Polr3g (DNA-directed RNA polymerase III subunit RPC7) in Mus musculus

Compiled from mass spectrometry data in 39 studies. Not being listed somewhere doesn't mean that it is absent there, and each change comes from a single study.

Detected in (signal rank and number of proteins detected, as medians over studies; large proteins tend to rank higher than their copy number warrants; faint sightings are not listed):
  colon (Mus musculus with Citrobacter rodentium)  rank 2100 of 4700 (1 study)
  pluripotent stem cells  rank 3100 of 7000 (1 study)
  embryonic stem cells  rank 2900 of 5200 (11 studies, middle half 2500 to 3800)
  spermatogonia  rank 3800 of 7300 (1 study)
  CGR8 cells  rank 3400 of 6000 (1 study)
  spermatocytes  rank 3800 of 7000 (1 study)
  E0771 cells  rank 3600 of 6000 (1 study)
  testis  rank 4900 of 8900 (2 studies, 4600 to 5100)
  embryonic fibroblasts  rank 4500 of 7700 (3 studies, 3000 to 6000)
  Th2 cells  rank 4400 of 7200 (1 study)
  CD8+ T cells  rank 4500 of 7100 (3 studies, 4100 to 4800)
  ML-1 cells  rank 4600 of 7100 (1 study)
  hepatoma cells  rank 5100 of 8600 (1 study)
  blood progenitor cells  rank 5700 of 8300 (1 study)

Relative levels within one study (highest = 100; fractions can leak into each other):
  blastocyst 100, morula 93, 8-cell embryo 57, 4-cell embryo 30, down to late 2-cell embryo 22

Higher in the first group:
  primary B cells from mouse lymph nodes | activated vs naive | quantified only in Activated control (n=3)
  CD19+ B cells sorted from lymph nodes of adult C57BL/6 mice | LPS and IL-4 (24 h) vs naive | quantified only in LPS + IL-4 (n=3)
  B cells purified from lymph nodes of adult C57BL/6 mice | anti-IgM (40 h) vs naive | quantified only in IgM (n=3)
  B cells purified from lymph nodes of adult C57BL/6 mice | anti-IgM + anti-CD40 (40 h) vs naive | quantified only in IgM + CD40 (n=3)
  B cells purified from lymph nodes of adult C57BL/6 mice | anti-IgM + anti-CD40 + IL-4 (40 h) vs naive | quantified only in IgM + CD40 + IL-4 (n=3)
  B cells purified from lymph nodes of adult C57BL/6 mice | anti-IgM + IL-4 (40 h) vs naive | quantified only in IgM + IL-4 (n=3)
  mouse C3H10T1/2 cells | Acly shRNA knockdown vs control | 1.7× (n=3)
  activated OT-1 CD8 T cells expanded in culture from mouse lymph nodes, fixed and sorted by cell cycle phase | late G1 (high phospho-Rb) vs G0/early G1 (low phospho-Rb) | 1.6× (n=3)
  CD8+ T cells from wild-type mice | CD3/CD28 stimulation for 48 h vs not stimulated, Foxk1 knockout | 3.3× (n=4)
  mouse embryonic fibroblasts and early iPSC colonies during reprogramming with Yamanaka factors | day 3 vs day 0 of reprogramming, wild-type | quantified only in WT day 3 (n=3)
  mouse embryonic stem cells (E14TG2a) differentiated towards epiblast-like cells | 48 h of epiblast-like cell induction vs untreated | 1.6× (n=4)
  mouse E14Tg2a embryonic stem cells | 2iL to serum/LIF for 3 days vs 2iL | 1.6× (n=3)
  hematopoietic stem cells from mice | Igf2bp2 overexpression vs empty vector | 3.3× (n=5)
  mouse oocytes and preimplantation embryos | late 2-cell embryo vs late 1-cell embryo | quantified only in late 2-cell (n=3)

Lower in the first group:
  splenic follicular B cells from mice, sorted and activated in culture with anti-IgM and IL-4 for 24 h | Myc knockout vs control | 2.7× (n=3)
  primary B cells from mouse lymph nodes | MYCi361 vs untreated, both activated | 1.6× (n=3)
  cultured Kras-driven mouse cancer cells (PMXS vector control line) | 24 h starvation vs untreated | 1.9× (n=3)
  mouse embryonic fibroblasts and early iPSC colonies during reprogramming with Yamanaka factors | CYLD-deficient vs wild-type, day 3 of reprogramming | 2.4× (n=3)
  mouse EPP2 pancreatic cancer cells with doxycycline-induced Cas9 | Elp3 knockout vs control, both with 50 nM rapamycin | 1.7× (n=5)
  mouse EPP2 pancreatic cancer cells with doxycycline-induced Cas9 | 50 nM rapamycin (40 h) vs DMSO in Ctu1 knockout cells | 1.5× (n=5)
  mouse EPP2 pancreatic cancer cells with doxycycline-induced Cas9 | 50 nM rapamycin (40 h) vs DMSO in Elp3 knockout cells | 1.5× (n=5)
  sorted male germ cells from mouse testis | zygotene vs leptotene spermatocytes | 2.3× (n=3)

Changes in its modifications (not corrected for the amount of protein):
  S158 phosphorylation (Q6NXY9): hippocampus of adult male C57BL/6N mice | pilocarpine-induced status epilepticus vs mock treatment, both 24 h after, diazepam given to both | 1.6× higher (n=4)